Glutamic acid (entries 1 to 256 of 1024)

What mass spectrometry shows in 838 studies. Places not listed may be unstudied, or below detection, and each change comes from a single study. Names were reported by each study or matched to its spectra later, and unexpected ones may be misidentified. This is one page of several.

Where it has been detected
blood plasma (Homo sapiens); 69 studies
blood serum (Homo sapiens); 42 studies
liver (Mus musculus); 42 studies
blood serum (Mus musculus); 37 studies
blood plasma (Mus musculus); 26 studies
feces (Mus musculus); 23 studies
feces (Homo sapiens); 22 studies
heart (Mus musculus); 18 studies
urine (Homo sapiens); 14 studies
kidney (Mus musculus); 14 studies
cultured cells (Escherichia coli); 13 studies
brain (Mus musculus); 13 studies
lung (Mus musculus); 12 studies
cecal contents (Mus musculus); 12 studies
infected red blood cells (Plasmodium falciparum with Homo sapiens); 12 studies
skeletal muscle (Mus musculus); 10 studies
bone marrow-derived macrophages (Mus musculus); 8 studies
cecum (Mus musculus); 8 studies
gastrocnemius muscle (Mus musculus); 8 studies
liver (Rattus norvegicus); 8 studies
K562 cells (Homo sapiens); 7 studies
hippocampus (Mus musculus); 7 studies
cultured cells (Saccharomyces cerevisiae); 7 studies
MDA-MB-231 cells (Homo sapiens); 6 studies
red blood cells (Homo sapiens); 6 studies
cerebrospinal fluid (Homo sapiens); 6 studies
liver (Homo sapiens); 6 studies
MCF-7 cells (Homo sapiens); 6 studies
blood plasma (Rattus norvegicus); 6 studies
cultured cells (Synechococcus elongatus); 6 studies
breast milk (Homo sapiens); 5 studies
retina (Mus musculus); 5 studies
spleen (Mus musculus); 5 studies
urine (Mus musculus); 5 studies
feces (microbial community with Homo sapiens); 5 studies
HEK293T cells (Homo sapiens); 4 studies
stool (Homo sapiens); 4 studies
saliva (Homo sapiens); 4 studies
A549 cells (Homo sapiens); 4 studies
skeletal muscle (Homo sapiens); 4 studies
left ventricle (Homo sapiens); 4 studies
fetal brain (Mus musculus); 4 studies
small intestine (Mus musculus); 4 studies
CD8+ T cells (Mus musculus); 4 studies
cerebrospinal fluid (Mus musculus); 4 studies
feces (Rattus norvegicus); 4 studies
blood serum (Rattus norvegicus); 4 studies
heart (Rattus norvegicus); 4 studies
feces (microbial community with Mus musculus); 4 studies
skeletal muscle (Bos taurus); 3 studies
whole body (Drosophila melanogaster); 3 studies
blood (Homo sapiens); 3 studies
U2OS cells (Homo sapiens); 3 studies
HEK293 cells (Homo sapiens); 3 studies
cultured cells (Komagataella phaffii); 3 studies
fetal liver (Mus musculus); 3 studies
small intestine contents (Mus musculus); 3 studies
brown adipose tissue (Mus musculus); 3 studies
fetal intestine (Mus musculus); 3 studies
peritoneal macrophages (Mus musculus); 3 studies
quadriceps muscle (Mus musculus); 3 studies
colon (Mus musculus); 3 studies
cortex (Mus musculus); 3 studies
cultured cells (Salmonella enterica); 3 studies
cultured cells (Streptococcus mutans); 3 studies
shoot (Arabidopsis thaliana); 2 studies
seedling (Arabidopsis thaliana); 2 studies
whole plant (Arabidopsis thaliana); 2 studies
leaf (Arabidopsis thaliana); 2 studies
root (Arabidopsis thaliana); 2 studies
uterine fluid (Bos taurus); 2 studies
whole animal (Caenorhabditis elegans); 2 studies
L1 larva (Caenorhabditis elegans); 2 studies
duodenum (Canis lupus familiaris); 2 studies
ileum (Canis lupus familiaris); 2 studies
colon (Canis lupus familiaris); 2 studies
rectum (Canis lupus familiaris); 2 studies
blood serum (Canis lupus familiaris); 2 studies
feces (Ceratotherium simum simum); 2 studies
larva (Danio rerio); 2 studies
liver (Danio rerio); 2 studies
head (Drosophila melanogaster); 2 studies
cultured cells (Eggerthella lenta); 2 studies
cultured cells (Fusobacterium nucleatum); 2 studies
breast cancer cell lines (Homo sapiens); 2 studies
kidney cancer cell lines (Homo sapiens); 2 studies
liver cancer cell lines (Homo sapiens); 2 studies
prostate cancer cell lines (Homo sapiens); 2 studies
pancreas (Homo sapiens); 2 studies
MDA-MB-468 cells (Homo sapiens); 2 studies
glioma cells (Homo sapiens); 2 studies
vitreous humor (Homo sapiens); 2 studies
pluripotent stem cells (Homo sapiens); 2 studies
induced neurons (Homo sapiens); 2 studies
786-O cells (Homo sapiens); 2 studies
multiple myeloma cells (Homo sapiens); 2 studies
platelets (Homo sapiens); 2 studies
CAR T cells (Homo sapiens); 2 studies
HT-1080 cells (Homo sapiens); 2 studies
BT-474 cells (Homo sapiens); 2 studies
A375 cells (Homo sapiens); 2 studies
right ventricle (Homo sapiens); 2 studies
cerebellum (Homo sapiens); 2 studies
SEM cells (Homo sapiens); 2 studies
embryo (Hordeum vulgare); 2 studies
leaf (Lactuca sativa); 2 studies
cecal contents (Mesocricetus auratus); 2 studies
tumor interstitial fluid (Mus musculus); 2 studies
esophagus (Mus musculus); 2 studies
thymus (Mus musculus); 2 studies
placenta (Mus musculus); 2 studies
maternal and fetal samples (Mus musculus); 2 studies
bone marrow (Mus musculus); 2 studies
RAW264.7 cells (Mus musculus); 2 studies
hypothalamus (Mus musculus); 2 studies
soleus muscle (Mus musculus); 2 studies
blood (Mus musculus); 2 studies
cecal contents (Mus musculus with Clostridium sporogenes); 2 studies
feces (Mus musculus with Clostridium sporogenes); 2 studies
heart ventricle (Mus musculus); 2 studies
CD4+ T cells (Mus musculus); 2 studies
cerebral cortex (Mus musculus); 2 studies
spleen B cells (Mus musculus); 2 studies
microglia (Mus musculus); 2 studies
colon contents (Mus musculus); 2 studies
frontal cortex (Mus musculus); 2 studies
leaf (Oryza sativa); 2 studies
cultured cells (Pseudomonas aeruginosa); 2 studies
cecum (Rattus norvegicus); 2 studies
brain (Rattus norvegicus); 2 studies
urine (Rattus norvegicus); 2 studies
hippocampus (Rattus norvegicus); 2 studies
right ventricle (Rattus norvegicus); 2 studies
lung (Rattus norvegicus); 2 studies
cultured cells (Staphylococcus aureus); 2 studies
kernel (Zea mays); 2 studies
leaf (Zea mays); 2 studies
sea ice (microbial community); 2 studies
seawater (microbial community); 2 studies
surface seawater (microbial community); 2 studies
cultured cells (Acinetobacter johnsonii); 1 study
eggs (Aedes albopictus); 1 study
several tissues (Allium macrostemon); 1 study
cultured cells (Alternaria sp.); 1 study
whole animal (Aphaenogaster picea); 1 study
whole body (Apis mellifera); 1 study
gut (Apis mellifera); 1 study
brain (Apis mellifera); 1 study
seedling shoots (Arabidopsis thaliana); 1 study
inflorescence (Arabidopsis thaliana); 1 study
mixed tissues (Ardisia japonica); 1 study
cultured cells (Auxenochlorella protothecoides); 1 study
merozoites (Babesia divergens); 1 study
cultured cells (Bacillus subtilis); 1 study
cultured cells (Bacteroides fragilis); 1 study
cultured cells (Bacteroides thetaiotaomicron); 1 study
cultured cells (Beauveria bassiana); 1 study
plant tissue (Begonia cucullata); 1 study
edible part (Beta vulgaris); 1 study
plant tissue (Bletilla striata); 1 study
plant tissue (Bombax ceiba); 1 study
blood serum (Bos indicus); 1 study
blood serum (Bos taurus); 1 study
blood plasma (Bos taurus); 1 study
hypocotyl explant (Brassica napus); 1 study
seedling (Brassica napus with Plasmodiophora brassicae); 1 study
leaf (Brassica nigra); 1 study
cultured cells (Breviolum minutum); 1 study
several tissues (Callistemon rigidus); 1 study
plant tissue (Calystegia hederacea); 1 study
dark tea (Camellia sinensis); 1 study
plant tissue (Camellia sinensis); 1 study
biceps femoris muscle (Canis lupus familiaris); 1 study
long digital extensor muscle (Canis lupus familiaris); 1 study
MDCK cells (Canis lupus familiaris); 1 study
feces (Canis lupus familiaris); 1 study
blood plasma (Capra hircus); 1 study
milk (Capra hircus); 1 study
edible part (Capsicum annuum); 1 study
mixed tissues (Carica papaya); 1 study
protonema (Ceratodon purpureus); 1 study
plant tissue (Cercis glabra); 1 study
plant tissue (Cheniella glauca); 1 study
cultured cells (Chlamydomonas reinhardtii); 1 study
plant tissue (Clematis chinensis); 1 study
cultured cells (Cobetia sp.); 1 study
plant tissue (Coffea arabica); 1 study
plant tissue (Coptis chinensis); 1 study
mother bulb (Corydalis yanhusuo); 1 study
son bulb (Corydalis yanhusuo); 1 study
mixed tissues (Crataegus pinnatifida); 1 study
CHO cells (Cricetulus griseus); 1 study
plant tissue (Cycas revoluta); 1 study
root (Cynodon transvaalensis with Belonolaimus longicaudatus); 1 study
whole larva (Danio rerio); 1 study
embryo (Danio rerio); 1 study
brain (Danio rerio); 1 study
eye (Danio rerio); 1 study
fin (Danio rerio); 1 study
heart (Danio rerio); 1 study
intestine (Danio rerio); 1 study
muscle (Danio rerio); 1 study
blood serum (Danio rerio); 1 study
edible part (Daucus carota); 1 study
larva (Drosophila melanogaster); 1 study
whole body (Drosophila pseudoobscura); 1 study
whole body (Drosophila sechellia); 1 study
whole body (Drosophila simulans); 1 study
larva (Duponchelia fovealis); 1 study
larva (Duponchelia fovealis with Beauveria bassiana); 1 study
fruit (Eriobotrya japonica); 1 study
plant tissue (Erythrina variegata); 1 study
feces (Felis catus); 1 study
mixed tissues (Ficus carica); 1 study
plant tissue (Forsythia viridissima); 1 study
cultured cells (Fragilariopsis cylindrus); 1 study
plant tissue (Gardenia jasminoides); 1 study
leaf (Gastrolobium bilobum); 1 study
plant tissue (Glycine max); 1 study
cultured cells (Haemophilus influenzae); 1 study
latex (Hevea brasiliensis); 1 study
autonomic ganglia cancer cell lines (Homo sapiens); 1 study
biliary tract cancer cell lines (Homo sapiens); 1 study
bone cancer cell lines (Homo sapiens); 1 study
central nervous system cancer cell lines (Homo sapiens); 1 study
endometrium cancer cell lines (Homo sapiens); 1 study
haematopoietic and lymphoid cancer cell lines (Homo sapiens); 1 study
large intestine cancer cell lines (Homo sapiens); 1 study
lung cancer cell lines (Homo sapiens); 1 study
esophagus cancer cell lines (Homo sapiens); 1 study
ovary cancer cell lines (Homo sapiens); 1 study
pancreas cancer cell lines (Homo sapiens); 1 study
pleura cancer cell lines (Homo sapiens); 1 study
salivary gland cancer cell lines (Homo sapiens); 1 study
skin cancer cell lines (Homo sapiens); 1 study
soft tissue cancer cell lines (Homo sapiens); 1 study
stomach cancer cell lines (Homo sapiens); 1 study
thyroid cancer cells (Homo sapiens); 1 study
upper aerodigestive tract cancer cell lines (Homo sapiens); 1 study
urinary tract cancer cells (Homo sapiens); 1 study
infant stool (Homo sapiens); 1 study
Huh7 cells (Homo sapiens); 1 study
PLC cells (Homo sapiens); 1 study
cord blood serum (Homo sapiens); 1 study
vaginal fluid (Homo sapiens); 1 study
colon (Homo sapiens); 1 study
SNU-668 cells (Homo sapiens); 1 study
natural killer cells (Homo sapiens); 1 study
milk (Homo sapiens); 1 study
breast (Homo sapiens); 1 study
scalp (Homo sapiens); 1 study
small airway epithelial cells (Homo sapiens with Human metapneumovirus); 1 study
HL-60 cells (Homo sapiens); 1 study
keratinocytes (Homo sapiens); 1 study
melanoma cells (Homo sapiens); 1 study
sputum (Homo sapiens); 1 study